Title: ZMO1130, CinA domain protein, Zymomonas mobilis

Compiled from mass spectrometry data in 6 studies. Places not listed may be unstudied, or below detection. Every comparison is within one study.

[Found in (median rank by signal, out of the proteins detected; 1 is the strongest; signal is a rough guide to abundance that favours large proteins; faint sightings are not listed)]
cultured cells | no. 570 of 1500 (6 studies, 440 to 680)

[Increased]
cellobiose-adapted growth vs glucose growth, in cell pellets of Zymomonas mobilis ZM4 expressing Caulobacter crescentus glycosyl hydrolase GH3: 2.2× (n=3)
100% hydrolysate vs minimal medium, in Zymomonas mobilis ZM4 cultures grown anaerobically: 1.5× (n=3)
0.15 M isobutanol vs untreated minimal medium, in Zymomonas mobilis ZM4 cultures grown anaerobically: 1.8× (n=4)